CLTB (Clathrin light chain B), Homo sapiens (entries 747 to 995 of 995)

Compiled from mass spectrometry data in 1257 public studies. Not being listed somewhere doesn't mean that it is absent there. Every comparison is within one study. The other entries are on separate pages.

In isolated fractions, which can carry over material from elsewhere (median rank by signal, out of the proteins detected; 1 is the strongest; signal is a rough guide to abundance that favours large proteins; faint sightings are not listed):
frontal cortex, aggregate-depleted supernatant; no. 270 of 1500 (1 study)
IMR-90 cells, insoluble fraction; no. 600 of 7300 (1 study)
brain, sarkosyl-insoluble fraction; no. 350 of 2500 (1 study)
RL95-2 cells, extracellular vesicles; no. 270 of 1400 (1 study)
3D bone model, culture medium; no. 340 of 2300 (1 study)
endometrial tumor, extracellular vesicles; no. 220 of 900 (1 study)
BJ fibroblasts, protein aggregates; no. 290 of 1500 (1 study)
brain, total lysate; no. 250 of 1100 (1 study)
white matter, extracellular vesicles; no. 450 of 3500 (1 study)
cerebral cortex, synaptoneurosomes; no. 580 of 5400 (1 study)
keratinocytes, culture medium; no. 320 of 1600 (1 study)
cerebral cortex, microvessels; no. 630 of 6100 (1 study)
MCF10A cells, extracellular vesicles; no. 370 of 2100 (1 study)
MDA-MB-231 cells, extracellular vesicles; no. 370 of 1900 (3 studies, 290 to 410)
colorectal cancer cell lines, culture medium; no. 590 of 4100 (1 study)
Huh7 cells, polysomes; no. 320 of 1100 (1 study)
liver, microsomes; no. 590 of 3800 (1 study)
myotubes, culture medium; no. 490 of 2500 (1 study)
MDA-MB-231 cells, cytosol; no. 640 of 4200 (1 study)
pancreatic ductal adenocarcinoma cells, secretome; no. 560 of 3100 (1 study)
pancreatic stellate cells, culture medium; no. 480 of 2100 (1 study)
HEK293 cells, culture medium; no. 530 of 2500 (1 study)
SW480 cells, culture medium; no. 750 of 5100 (1 study)
LAPC-4 cells, extracellular vesicles; no. 800 of 5600 (1 study)
cancer-associated fibroblasts, culture medium; no. 700 of 4100 (1 study)
MDA-MB-231 cells, culture medium; no. 610 of 3000 (1 study)
dental pulp stem cells, culture medium; no. 540 of 2300 (1 study)
iPSC-derived astrocytes, extracellular vesicles (Homo sapiens with JC polyomavirus); no. 680 of 3600 (1 study)
stem cells from human exfoliated deciduous teeth, culture medium; no. 520 of 2100 (1 study)
iPSC-derived astrocytes, culture medium; no. 640 of 3100 (1 study)
16HBE14o- cells, microvesicles; no. 710 of 3800 (1 study)
HEK293T cells, extracellular vesicles; no. 540 of 2100 (3 studies, 260 to 560)
substantia nigra, neuromelanin granules; no. 490 of 1800 (1 study)
angular gyrus, sarkosyl-insoluble fraction; no. 750 of 4000 (1 study)
lung cancer cell lines, culture medium; no. 760 of 4100 (1 study)
pancreatic cancer cell lines, culture medium; no. 770 of 4100 (1 study)
bone marrow mesenchymal stromal cells, culture medium; no. 530 of 1900 (1 study)
HPDE cells, culture medium; no. 570 of 2000 (1 study)
brain microvascular endothelial cells, extracellular vesicles; no. 610 of 2200 (2 studies, 440 to 780)
spinal cord, synaptoneurosomes; no. 980 of 5500 (1 study)
WI-26 fibroblasts, culture medium; no. 590 of 2000 (1 study)
foreskin fibroblasts, nucleus; no. 890 of 4500 (1 study)
HNSCC cell lines, culture medium; no. 740 of 3000 (1 study)
mesenchymal stromal cells, extracellular vesicles; no. 640 of 2200 (1 study)
MIA PaCa-2 cells, culture medium; no. 700 of 2500 (1 study)
16HBE14o- cells, microvesicles (Homo sapiens with Mycobacteroides abscessus); no. 940 of 4500 (1 study)
MDA-MB-231 cells, membranes; no. 910 of 4300 (1 study)
HIPEC cells, extracellular vesicles (Homo sapiens with Human betaherpesvirus 5); no. 670 of 2300 (1 study)
A549 cells, early endosomes (Homo sapiens with Influenza A virus); no. 1200 of 7400 (1 study)
engineered vascular tissue, soluble extract; no. 1300 of 8100 (1 study)
ASC52telo cells, extracellular vesicles; no. 880 of 3700 (1 study)
HEK293 cells, nucleoplasm; no. 910 of 4000 (1 study)
iPSC-derived astrocytes, extracellular vesicles; no. 880 of 3600 (1 study)
LS1034 cells, culture medium; no. 1100 of 5700 (1 study)
neuroblastoma xenograft, plasma membrane; no. 980 of 4400 (1 study)
N/TERT keratinocytes, cell surface; no. 790 of 2800 (1 study)
colorectal cancer organoids, culture medium; no. 930 of 3700 (1 study)
nasal epithelial cells, mucus; no. 980 of 4000 (1 study)
HEK293 cells, soluble fraction; no. 1100 of 4200 (1 study)
fibroblasts, cytosol; no. 1300 of 6100 (1 study)
HUVEC, culture medium; no. 930 of 3100 (1 study)
MDA-MB-231 cells, nucleus; no. 1200 of 4600 (1 study)
fibroblasts, cytosol (Homo sapiens with Murine respirovirus); no. 1400 of 5900 (1 study)
HEK293T cells, microsomes; no. 1300 of 5600 (1 study)
HEK293F cells, nucleus; no. 1300 of 5100 (1 study)
bronchial epithelial cells, mucus; no. 1200 of 4000 (1 study)
HBEC34-KT cells, culture medium; no. 1300 of 5000 (1 study)
foreskin fibroblasts, cytoplasm; no. 1400 of 5900 (1 study)
metastatic melanoma tissue, extracellular vesicles; no. 1500 of 6000 (1 study)
glioblastoma cells, mitochondria-associated membranes; no. 1700 of 7500 (1 study)
NBL-S cells, plasma membrane; no. 1400 of 4800 (1 study)
IMR-90 cells, soluble fraction; no. 1800 of 7100 (1 study)
A549 cells, late endosomes (Homo sapiens with Influenza A virus); no. 1800 of 7200 (1 study)

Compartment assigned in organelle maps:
cytosol; NCI-H2009 cells, SGBS adipocytes, SGBS preadipocytes, A549 cells
cytosol, including cytoskeleton; HCC827 cells, MCF7 cells, NCI-H322 cells, U251 cells
plasma membrane (UniProt gives cytoplasmic vesicle membrane and membrane); MRC-5 cells, HFFF2 cells, fibroblasts

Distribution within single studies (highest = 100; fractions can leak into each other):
upper aerodigestive tract cancer cell lines 100, esophagus cancer cell lines 86, stomach cancer cell lines 83, pancreas cancer cell lines 80, down to biliary tract cancer cell lines 39
BT-20 cells 100, SUM149PT cells 81, MCF7 cells 78, HCC1143 cells 77, down to CAL-51 cells 52
HCC1937 cells 100, MDA-MB-231 cells 61, SUM185PE cells 60, MDA-MB-453 cells 52, down to HCC2157 cells 28
cortical neurons 100, neural progenitor cells 9, induced pluripotent stem cells 8
foreskin fibroblasts 100, embryoid bodies 36, induced pluripotent stem cells 29
RKO cells 100, HT-29 cells 54, induced pluripotent stem cells 29
foreskin fibroblasts 100, embryoid bodies 57, embryonic stem cells 40
foreskin fibroblasts 100, embryoid bodies 57, embryonic stem cells 37
OCI-AML3 cells 100, OCI-AML2 cells 91, SIG-M5 cells 89, KG-1a cells 88, down to NB4 cells 26
SK-MEL-3 cells 100, RPMI-7951 cells 43, A375 cells 36, SH-4 cells 34, down to G-361 cells 23
TT cells 100, SU.86.86 cells 48, COR-L24 cells 16, KYSE-270 cells 16
CAL-33 cells 100, Jurkat cells 57, HEK293T cells 54, SK-N-AS cells 34
skull 100, vertebra 87, pelvis 41
SNU-387 cells 100, HLE cells 91, PH5CH hepatocytes 75, SNU-182 cells 66, down to HepG2 cells 16
MCF7 cells 100, NCI-H2030 cells 71, BLM cells 49, SK-MEL-147 cells 47, down to Jurkat cells 13
SW1990 cells 100, PANC-1 cells 88, MIA PaCa-2 cells 78, HPAC cells 62, down to AsPC-1 cells 48
PH5CM-LTb1 cells 100, PH5CH-LTm cells 93, SNU-387 cells 82, HLE cells 75, down to HepG2 cells 13
pancreatic stellate cells 100, PANC-1 and stellate cell co-culture 51, PANC-1 cells 47
CaOV3 cells 100, OVSAHO cells 95, KURAMOCHI cells 82, SK-OV-3 cells 62, down to ES-2 cells 31
MCF10A cells 100, MDA-MB-231 cells 45, BT-549 cells 19
fractions of HEK293T cells: microsomes 100, whole 57, SEC61b-positive ER membrane vesicles 34
fractions of MDA-MB-231 cells: blebbisomes 100, motile vesicles 75, large extracellular vesicles 72, small extracellular vesicles 47

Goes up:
human A375 melanoma cells; BRAF inhibitor-resistant vs sensitive A375 cells: 2.6-fold (n=3)
human A375 melanoma cells; gemcitabine (20 nM, 24 h) vs untreated: 1.5-fold (n=3)
albumin-depleted amniotic fluid from pregnant women; about 31-33 weeks vs about 26 weeks of gestation: 1.3-fold (n=7)
human cerebral organoids derived from stem cells; day 25 vs day 0 of differentiation: 1.4-fold (n=4)
human cerebral organoids derived from stem cells; day 43 vs day 0 of differentiation: 2.3-fold (n=4)
human cerebral organoids derived from stem cells; day 70 vs day 0 of differentiation: 3.2-fold (n=4)
human cerebral organoids derived from stem cells; day 120 vs day 0 of differentiation: 3.3-fold (n=4)
differentiated epithelial cells of human colon organoids grown in vitro vs stem cells of human colon organoids grown in vitro; differentiated cells vs stem cells: 1.9-fold (n=3)
cortical neurons differentiated from human induced pluripotent stem cells vs neural progenitor cells differentiated from human induced pluripotent stem cells; neurons vs neural progenitor cells: 7.3-fold (n=6)
10-week cortical organoids differentiated from human induced pluripotent stem cells vs human induced pluripotent stem cells (UCLiOO017-A-1 line); cortical organoids (IDMA medium) vs undifferentiated iPSCs: 2.1-fold (n=3)
human CRL-1620 brain cancer cells; Plasmax vs DMEM culture medium: 1.6-fold (n=3)
human neural stem cells differentiated in culture for 14 days vs human neural stem cells in culture; 14 days of differentiation (PBS) vs undifferentiated: 2.3-fold (n=3)
embryoid bodies differentiated from human H9 embryonic stem cells vs human H9 embryonic stem cells; embryoid body differentiation vs undifferentiated stem cells: 1.4-fold (n=3)
embryoid bodies differentiated from human HS980 embryonic stem cells vs human HS980 embryonic stem cells; embryoid body differentiation vs undifferentiated stem cells: 1.5-fold (n=3)
microdissected parenchymal regions of pancreas from pancreatic ductal adenocarcinoma patients; neoplastic parenchyma vs histologically healthy acinar parenchyma: 3-fold (n=9)
human HCT116 colorectal cancer cells; miR-195-5p mimic vs negative control mimic: 1.8-fold (n=3)
human HCT116 colorectal cancer cells; miR-497-5p mimic vs negative control mimic: 2.2-fold (n=3)
human HEK293 Flp-In T-REx cells; ATP5MG-tFT expression vs no fusion protein: quantified only in ATP5MG-tFT (n=4)
human HEK293 Flp-In T-REx cells; ILE-Deg-tFT expression vs no fusion protein: quantified only in ILE-Deg-tFT (n=4)
human HT-1080 cells; PSTK knockout vs wild type: 1.6-fold (n=5)
human hTERT RPE-1 retinal pigment epithelial cells; ionizing radiation-induced senescence vs proliferating cells: 1.9-fold (n=4)
proliferative early-passage human IMR90 lung fibroblasts; Inflachromene (5 days) vs untreated: 2.8-fold (n=3)
induced hepatocytes differentiated from human iPSCs in culture vs human induced pluripotent stem cells; induced hepatocytes vs iPSCs, both control: 1.7-fold (n=5)
human hiPSC-derived Ngn2-induced neurons vs human hiPSCs; Ngn2-induced neurons (18 days) vs hiPSCs: 18-fold (n=2)
human iPSC-derived NGN2-induced glutamatergic neurons; differentiation time point 10 vs time point 1: 4.1-fold (n=2)
H9 human embryonic stem cells differentiating into induced neurons by NGN2 induction; day 1 vs day 0 of neuronal differentiation: 1.8-fold (n=2)
H9 human embryonic stem cells differentiating into induced neurons by NGN2 induction; day 2 vs day 0 of neuronal differentiation: 2.5-fold (n=2)
H9 human embryonic stem cells differentiating into induced neurons by NGN2 induction; day 4 vs day 0 of neuronal differentiation: 3.2-fold (n=2)
H9 human embryonic stem cells differentiating into induced neurons by NGN2 induction; day 6 vs day 0 of neuronal differentiation: 3.4-fold (n=2); this study has 3 more such comparisons
human iPSC-derived NGN2-induced glial-free excitatory neurons (igNeurons) differentiated from iPSCs; 9 days of differentiation vs undifferentiated iPSCs: 9.8-fold (n=3)
human iPSC-derived NGN2-induced glial-free excitatory neurons (igNeurons) differentiated from iPSCs; day 40 neurons vs undifferentiated iPSCs: 19-fold (n=3)
human iPSC-derived cells carrying doxycycline-inducible NGN2, cultured feeder-free; day 7 of neuronal induction vs undifferentiated iPSCs: 5-fold (n=3)
human iPSC-derived cells carrying doxycycline-inducible NGN2, cultured feeder-free; day 14 of neuronal induction vs undifferentiated iPSCs: 4.3-fold (n=3)
preterm infant-derived intestinal epithelial organoid monolayers; live pathobiont cocktail (24 h) vs no treatment: 1.6-fold (n=3)
human induced pluripotent stem cells differentiated into keratinocytes in culture; day 17 of differentiation vs day 0: 5.4-fold (n=5)
human NGN3-inducible iPSC-derived neurons (NGN3m line) differentiated in culture; day 3 vs day 0 of doxycycline-induced NGN3 differentiation: 3-fold (n=3)
human NGN3-inducible iPSC-derived neurons (NGN3m line) differentiated in culture; day 5 vs day 0 of doxycycline-induced NGN3 differentiation: 2-fold (n=3)
human Ff-I01 iPSCs differentiated into hepatocyte-like cells in 2D culture; day 4 of differentiation vs day 0 iPSCs: 3.4-fold (n=2)
human Ff-I01 iPSCs differentiated into hepatocyte-like cells in 2D culture; day 7 of differentiation vs day 0 iPSCs: 2.6-fold (n=3)
human Ff-I01 iPSCs differentiated into hepatocyte-like cells in 2D culture; day 9 of differentiation vs day 0 iPSCs: 1.9-fold (n=3)
human Ff-I01 iPSCs differentiated into hepatocyte-like cells in 2D culture; day 11 of differentiation vs day 0 iPSCs: 1.4-fold (n=3); this study has 3 more such comparisons
human jejunal enteroids derived from adult stem cells; apical-out suspension culture vs Matrigel culture, both in differentiation medium for 6 days: 4.3-fold (n=4)
human K029A melanoma cells; chronic BRAF-inhibitor resistant vs parental, both DMSO-treated: 1.4-fold (n=3)
human K029A melanoma cells; pitavastatin plus GGPP vs pitavastatin alone, in BRAF-inhibitor resistant cells: 1.6-fold (n=3)
left ventricular myocardial tissue of human adults; aortic valve stenosis vs mitral valve regurgitation: 1.5-fold (n=17)
left ventricular myocardium of human hearts; HFrEF without right ventricular dysfunction vs non-failing donor hearts: 4.5-fold (n=10)
RIPA-soluble protein fraction of human liver tissue; severe alcohol-related hepatitis vs healthy liver: 1.6-fold (n=11)
human LUHMES cells differentiated towards neurons in culture; day 15 of differentiation vs day 0, wild type: 4.2-fold (n=3)
human MCF-7 breast cancer cells; FGF2 (24 h) vs control: 2.1-fold (n=3)
human MCF-7 breast cancer cells; FGF4 (24 h) vs control: 1.9-fold (n=3)
human MCF7 breast cancer cells; tamoxifen-resistant (TAMR) vs parental, both serum-starved and unstimulated: 1.7-fold (n=3)
human MDA-MB-231 breast cancer cells; palbociclib (7 days) vs DMSO, in serum-containing medium: 1.7-fold (n=2)
human MDA-MB-231 breast cancer cells; palbociclib (7 days) vs DMSO, serum-free medium for the last 24 h: 1.8-fold (n=3)
serum-free culture medium of human MDA-MB-231 breast cancer cells; palbociclib (7 days) vs DMSO: 2.6-fold (n=3)
WHO grade I meningioma tumour tissue from patients; formalin-fixed paraffin-embedded vs fresh frozen preservation: 1.7-fold (n=8)
human iPSC-derived patterned motor neurons; differentiation time point 10 vs time point 1: 3.7-fold (n=2)
primary human myotubes differentiated in culture from skeletal muscle myoblasts in serum-free medium; IGF1 supplementation vs none, day 5 of differentiation: 1.6-fold (n=4)
primary human myotubes differentiated in culture from skeletal muscle myoblasts in serum-free medium; day 10 vs day 1 of differentiation, with IGF1: 1.6-fold (n=4)
3D neural stem cell spheroids derived from human SBAD2 iPSCs by neural induction vs human SBAD2 induced pluripotent stem cells; day 21 neural stem cells vs day 0 iPSCs: 1.7-fold (n=5)
human high-grade serous ovarian cancer cells; MEK inhibitor (72 h) vs DMSO: 1.6-fold (n=3)
formalin-fixed paraffin-embedded pancreas tissue from people; pancreatic ductal adenocarcinoma vs normal: 1.6-fold (n=9)
pancreatic cells differentiated in vitro from human embryonic stem cell line HUES8; day 59 duct-like organoids vs day 13 pancreatic progenitors: 1.3-fold (n=3)
right ventricular myocardium of human hearts; HFrEF with right ventricular dysfunction vs non-failing donor hearts: 2.1-fold (n=10)
human RPE1 cells arrested in G1 with palbociclib; palbociclib 6 days vs 2 days: 1.3-fold (n=3)
human SEM B-cell acute lymphoblastic leukemia cells carrying an auxin-inducible degron on CTCF; CTCF degradation by IAA (48 h) vs untreated: 1.3-fold (n=3)
in vitro differentiated human SGBS adipocytes; 10 µM TBBPS vs DMSO (8 days): 2.2-fold (n=4)
in vitro differentiated human SGBS adipocytes; 10 µM TCBPS vs DMSO (8 days): 1.8-fold (n=4)
human SUM159 breast cancer cells; MZ1-resistant vs parental: 1.7-fold (n=4)
human U-2 OS osteosarcoma cells; CPSF6 knockdown vs non-silencing control, both at 37 °C: 1.6-fold (n=4)
human U-2 OS osteosarcoma cells; CPSF6 knockdown vs non-silencing control, both at 39 °C: 1.6-fold (n=4)
tissue-engineered human veins; reconditioning with whole blood vs decellularized: 1.7-fold (n=15)
human WaGa Merkel cell carcinoma cells; TA shRNA knockdown vs no knockdown, both with doxycycline for 9 days: 2.2-fold (n=3)
human WI-38 fibroblast cells; aging vs control: 1.9-fold
human WPMY-1 prostate stromal cells; miR-141 overexpression vs scrambled control: quantified only in miR-141 overexpression (n=3)

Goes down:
human 22Rv1 prostate cancer cells vs human RWPE-1 benign prostate epithelial cells; 22Rv1 prostate cancer cells vs benign RWPE-1 cells, both in MEM: 3.1-fold (n=3)
primary B cells isolated from human peripheral blood and cultured; EBV infection (2 days) vs uninfected: 1.4-fold (n=3)
primary B cells isolated from human peripheral blood and cultured; EBV infection (4 days) vs uninfected: 1.6-fold (n=3)
primary B cells isolated from human peripheral blood and cultured; EBV infection (7 days) vs uninfected: 1.5-fold (n=3)
primary B cells isolated from human peripheral blood and cultured; EBV infection (14 days) vs uninfected: 1.4-fold (n=3)
primary B cells isolated from human peripheral blood and cultured; EBV infection (28 days) vs uninfected: 1.3-fold (n=3)
human bone marrow-derived mesenchymal stromal cells expanded in culture; adipogenic differentiation (14 days) vs undifferentiated: 2.3-fold (n=5)
human bone marrow reticulocytes vs human circulating reticulocytes isolated from peripheral blood; bone marrow (immature) reticulocytes vs circulating reticulocytes: 2.2-fold (n=4)
human BT-549 breast cancer cells vs human MCF-10A breast epithelial cells; BT-549 triple-negative breast cancer cells vs non-tumorigenic MCF-10A cells: 5.1-fold (n=9)
extracellular vesicles isolated from the interstitium of human colon tissue; colon tumour vs non-tumour mucosa: 2.3-fold (n=10)
adipocytes differentiated in culture from stromal vascular fraction cells of human subcutaneous adipose tissue; rosiglitazone vs solvent control: 1.5-fold (n=7)
frontal cortex tissue homogenates from human donors; Alzheimer's disease (Braak 4-6) vs non-demented controls (Braak 0-3): 1.5-fold (n=30)
culture medium of human HaCaT keratinocytes; V8 protease (24 h) vs vehicle control: 2.7-fold (n=5)
human HEK293T cells; MG132 vs DMSO in cysteine-free medium: 1.5-fold (n=4)
day-12 induced neurons derived from human H9 embryonic stem cells; FAM134A/B/C triple knockout vs wild type: 1.7-fold (n=3)
day-12 induced neurons derived from human H9 embryonic stem cells; FAM134A/B/C and TEX264 quadruple knockout vs wild type: 1.7-fold (n=3)
day-12 induced neurons derived from human H9 embryonic stem cells; FAM134A/B/C, TEX264 and CCPG1 quintuple knockout vs wild type: 1.7-fold (n=3)
day-12 induced neurons derived from human H9 embryonic stem cells; ATG12 knockout vs wild type: 1.5-fold (n=3)
day-12 induced neurons derived from human H9 embryonic stem cells; Torin vs untreated, in quintuple ER-phagy receptor knockout: 1.3-fold (n=3)
human induced pluripotent stem cells 201B7 vs human dermal fibroblasts HDF1388 in culture; iPSC 201B7 vs parental dermal fibroblasts: quantified only in Fibroblasts (n=3)
human induced pluripotent stem cells differentiated into keratinocytes in culture; passage 0 vs day 17 of differentiation: 2.2-fold (n=5)
lysosomes isolated by Lyso-IP from human K562 CRISPRi cells (total lysosomal extract); ATP6V1E1 knockdown vs non-targeting control: 2.2-fold (n=3)
adjacent non-tumour kidney tissue from patients with chromophobe renal cell carcinoma; chromophobe renal cell carcinoma tumour vs adjacent healthy kidney tissue: 1.7-fold (n=10)
liver tissue from patients with hepatocellular carcinoma; hepatocellular carcinoma tumor vs adjacent non-tumor tissue: 1.5-fold (n=124)
human LNCaP prostate cancer cells vs human RWPE-1 benign prostate epithelial cells; LNCaP prostate cancer cells vs benign RWPE-1 cells, both in MEM: 2.9-fold (n=3)
early-stage non-small cell lung cancer tumours; large cell neuroendocrine carcinoma vs adenocarcinoma: 1.4-fold (n=10)
human MDA-MB-231 breast cancer cells vs human MCF-10A breast epithelial cells; MDA-MB-231 triple-negative breast cancer cells vs non-tumorigenic MCF-10A cells: 2.3-fold (n=9)
extracellular vesicles secreted by human MOLM-14 acute myeloid leukemia cells; 10 nM crenolanib plus 50 nM HPI-1 vs DMSO control: 1.5-fold (n=3)
human PC3 prostate cancer cells vs human RWPE-1 benign prostate epithelial cells; PC3 prostate cancer cells vs benign RWPE-1 cells, both in MEM: 2.1-fold (n=3)
human ReNcell neural stem cells differentiated into neurons; day 18 vs day 0 of neuronal induction, 3D culture: 1.3-fold (n=2)
full-thickness skin biopsies from leg wounds of healthy older adults; 2 days after wounding vs 1 day after wounding: 1.9-fold (n=14)
full-thickness skin biopsies from leg wounds of healthy older adults; 7 days after wounding vs 1 day after wounding: 1.7-fold (n=14)

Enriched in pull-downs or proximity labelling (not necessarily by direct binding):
anti-HA pull-downs from human A549 cells expressing HA-tagged viral proteins; HA-SARS-CoV ORF9b pull-down vs control pull-down: 14-fold (n=4)
streptavidin pull-downs of BN2-labeled proteins from human cells with doxycycline-inducible APEX2-ILK; APEX2-ILK induced vs not induced: 2.1-fold (n=3)
tagged-bait pull-downs from human Flp-In T-REx 293 cells; ADAR1 p150 EAA mutant bait vs GFP control bait, no interferon: quantified only in p150 EAA untreated (n=3)
anti-HA pull-downs from human HEK293 cells; P44L HA-N-MYC pull-down vs control pull-down: 10-fold (n=2)
APEX2 proximity-labelling streptavidin pull-downs from human HEK293 Flp-In T-REx cells; APEX2-ULK1 vs APEX2 alone, both with non-targeting siRNA: 5-fold (n=3)
anti-GFP pull-downs from human HEK293 cells; GFP-NRBP1 pull-down vs wild-type cells (no GFP), both treated with 0.5 M sorbitol for 30 min: 2.3-fold (n=5, technical repeats)
streptavidin pull-downs of biotinylated proteins from human Flp-In T-REx 293 cells expressing TurboID fusions; TurboID-TMEM192 vs cytosolic TurboID-NES, both after starvation and replenishment: 2.5-fold (n=3)
antibody-guided proximity-labeling pull-downs from human HEK293T cells; anti-SSBP1 antibody vs control IgG: quantified only in SSBP1 antibody (n=3)
antibody-guided proximity-labeling pull-downs from human HEK293T cells; anti-TOMM20 antibody vs control IgG: 5-fold (n=3)
human 293T cells; organic solvent extraction of cross-linked nucleic acid-protein complexes vs total cell lysate: 4.4-fold (n=3)
anti-HA pull-downs from FBXO31-knockout human HEK293T cells expressing HA-FBXO31(ΔF-box, D334N) vs FBXO31-knockout human HEK293T cells without HA-tagged bait, anti-HA pull-downs; HA-FBXO31(ΔF-box, D334N) pull-down vs no-bait control, untreated cells: quantified only in D334N IP (n=3)
anti-AAK1 immunoprecipitates from human hTERT RPE1 cells; anti-AAK1 IP from wild-type vs AAK1 knockout cells: 5.3-fold (n=4)
immunoprecipitates from human induced pluripotent stem cells; anti-G9a pull-down vs control IgG pull-down: quantified only in G9a IP (n=3, technical repeats)
anti-FLAG pull-downs from human RCC4 cells; Flag-VHL pull-down vs control pull-down: 2-fold (n=3)
anti-FOSL1 immunoprecipitates from in vitro differentiated human Th17 cells derived from umbilical cord blood naive CD4+ T cells; FOSL1 pull-down vs control IgG: 110-fold (n=3)
APEX2 proximity-labelling streptavidin pull-downs from human U2OS Flp-In T-REx cells expressing mitochondria-anchored FRB-FIS1; APEX2-ULK1 wild type vs APEX2 alone, both tethered to mitochondria: 4.9-fold (n=3)

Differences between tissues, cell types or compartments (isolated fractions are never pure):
Homo sapiens; embryonal carcinoma cells vs foreskin fibroblasts: 1.9-fold lower (n=3)
Homo sapiens A549 cells; late vs early endosomes, infected without amphotericin B: 1.6-fold lower (n=3)
Homo sapiens; blood outgrowth endothelial cells vs umbilical vein endothelial cells, both untreated: 1.6-fold higher (n=3)
extracellular vesicles isolated by density gradient from postmortem brain tissue of individuals with Alzheimer's disease; density fraction 8 vs fraction 1: 3-fold higher (n=5)
cortical brain tissue of healthy adult humans; isolated cerebral vessels vs bulk cortical tissue: 2.8-fold lower (n=4)
Homo sapiens; cultured fibroblasts vs cultured keratinocytes: 6-fold lower (n=5)
Homo sapiens; embryonic stem cells vs foreskin fibroblasts: 4.5-fold lower (n=3)
laser-capture microdissected formalin-fixed lung tissue from humans; fibroblastic foci vs IPF alveoli: 1.8-fold higher (n=12)
Homo sapiens; fibroblasts vs iPSCs: 3.3-fold higher (n=3)
Homo sapiens; foreskin fibroblasts vs H9 embryonic stem cells: 2.5-fold higher (n=3)
Homo sapiens; foreskin fibroblasts vs HS980 embryonic stem cells: 2.7-fold higher (n=3)
Homo sapiens HEK293F cells; nuclear fraction vs cytoplasmic fraction: 2.5-fold higher (n=4)
human HEK293T cells expressing cleavable epitope-tagged SEC61b; microsomes vs cell lysate: 1.7-fold higher (n=3)
Homo sapiens; HepG2 cells vs PH5CH hepatocytes: 4.7-fold lower (n=3)
Homo sapiens; HT-29 cells vs iPSCs: 1.9-fold higher (n=3)
Homo sapiens; KURAMOCHI vs NIHOVCAR3 cells: 2.6-fold higher (n=6)
Homo sapiens; MCF-7 vs HEK293 cells: 2.8-fold higher (n=3)
extracellular vesicles from human MDA-MB-231 breast cancer cells; MoVes vs small EVs: 1.5-fold higher (n=3)
Homo sapiens; hSYN1::dTomato+ neurons vs SOX2::EGFP+ progenitors at day 40: 2.8-fold higher (n=3)
Homo sapiens; hSYN1::dTomato+ neurons vs SOX2::EGFP+ progenitors at day 60: 2-fold higher (n=3)
Homo sapiens; hSYN1::dTomato+ neurons vs SOX2::EGFP+ progenitors at day 90: 1.4-fold higher (n=3)
Homo sapiens; hSYN1::dTomato+ neurons vs SOX2::EGFP+ progenitors at day 120: 1.4-fold higher (n=3)
Homo sapiens; PC3 vs 22RV1 cells, both vehicle controls in full medium: 2.6-fold lower (n=2)
Homo sapiens prefrontal cortex; large EVs vs small EVs, both from non-demented controls: quantified only in control small EVs (n=3, technical repeats)
Homo sapiens; RKO cells vs iPSCs: 3.4-fold higher (n=3)
Homo sapiens; SCC-25 cells vs HSC-6 cells: 2.4-fold higher (n=3)
Homo sapiens; skull vs pelvis: 2.4-fold higher (n=15)
laser-microdissected formalin-fixed post-mortem human brain tissue; white matter vs cortex in control brain: 1.8-fold lower (n=3)

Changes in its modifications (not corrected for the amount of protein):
K204 ubiquitylation (GlyGly on lysine) (P09497): left atrial appendage tissue of patients undergoing cardiac valve surgery; atrial fibrillation vs sinus rhythm: 1.6-fold higher (n=3)